PE P-20:1_18:2

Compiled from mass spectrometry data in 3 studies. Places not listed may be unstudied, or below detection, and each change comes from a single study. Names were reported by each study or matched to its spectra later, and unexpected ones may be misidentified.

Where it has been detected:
small intestine (Mus musculus) [1 study]
liver (Mus musculus) [1 study]

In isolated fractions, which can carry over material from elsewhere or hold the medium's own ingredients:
heart, mitochondria (Mus musculus) [1 study]

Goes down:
small intestine of 8-10 week old male C57BL/6J mice | Fads2 knockout vs wild type | 8.8x (n=3)